# NIF3 NGG1-interacting factor 3, Saccharomyces cerevisiae [P53081]

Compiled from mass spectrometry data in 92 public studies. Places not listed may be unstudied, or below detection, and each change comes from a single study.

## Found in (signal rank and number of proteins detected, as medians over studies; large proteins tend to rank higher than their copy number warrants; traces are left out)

* cultured cells  no. 800 of 3000 (82 studies, middle half 650 to 1000)
* colonies  no. 880 of 2500 (1 study)
* meiotic cells  no. 1200 of 2600 (1 study)

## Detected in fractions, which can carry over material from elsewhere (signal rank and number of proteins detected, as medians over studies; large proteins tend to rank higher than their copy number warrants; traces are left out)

* cultured cells, soluble fraction  no. 550 of 2700 (2 studies, 510 to 600)
* cultured cells, cytosol  no. 560 of 2600 (1 study)
* cultured cells, 3,000 g pellet  no. 830 of 3900 (1 study)
* cultured cells, 1,000 g pellet  no. 940 of 3900 (1 study)

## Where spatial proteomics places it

* mitochondrion  yeast cells
* cytosol (UniProt gives mitochondrion)  yeast cells

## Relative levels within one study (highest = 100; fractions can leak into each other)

* fractions of cultured cells: whole 100, carbonate-washed membranes 32, ER membranes, Rtn1 immunoisolation 29, crude membranes 26
* fractions of cultured cells: 50 kDa filter retentate 100, 100 kDa filter retentate 74
* fractions of cultured cells: cytosol 100, 3,000 g pellet 96, 1,000 g pellet 80, 6,000 g pellet 39, down to 78,000 g pellet 10

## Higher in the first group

* Zeocin vs untreated, in wild-type cells, in chromatin fraction of alpha-factor G1-arrested Saccharomyces cerevisiae cells: 1.3× (n=3)
* 37 °C for 60 min vs 25 °C, Hsf1-depleted Msn2/4-deleted cells, in Saccharomyces cerevisiae cells: 2.1× (n=3)
* Hsf1 depletion with Msn2/Msn4 deletion vs wild type, at 37 °C for 60 min, in Saccharomyces cerevisiae cells: 2.6× (n=3)
* desiccated and rehydrated soluble fraction vs total lysate, in clarified lysate of Saccharomyces cerevisiae BY4742 cells from log-phase culture: 1.8× (n=3)
* prior heat shock vs no heat shock, 1 h glucose starvation, in haploid Saccharomyces cerevisiae cells grown in SCD medium: 1.6× (n=4)
* 37 °C vs 23 °C in wild type, in mitochondria isolated from Saccharomyces cerevisiae YPH499 cells: 1.6× (n=4)

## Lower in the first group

* 0.45 mM H2O2 (15 min) vs untreated, monosome fraction, in sucrose gradient fractions of formaldehyde-crosslinked cytoplasmic extracts from Saccharomyces cerevisiae BY4741 cells: 2.6× (n=4)
* 10 mM 3-AT (15 min) vs untreated, monosome fraction, in sucrose gradient fractions of formaldehyde-crosslinked cytoplasmic extracts from Saccharomyces cerevisiae BY4741 cells: 2.2× (n=4)
* Sam37 S194E,S199E,T201E phosphomimetic mutant vs wild type, both at 37 °C, in mitochondria isolated from Saccharomyces cerevisiae YPH499 cells: 2.3× (n=4)

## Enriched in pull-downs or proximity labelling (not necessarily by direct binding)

* HA-PUB1 WT pull-down vs background control pull-down, in anti-HA pull-downs from Saccharomyces cerevisiae cell lysates: 4× (n=5)

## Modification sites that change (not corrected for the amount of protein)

* S214 phosphorylation (P53081): nitrogen starvation vs exponential growth, wild type, in Saccharomyces cerevisiae wild-type cells grown in synthetic dextrose complete medium: 2.3× lower (n=6)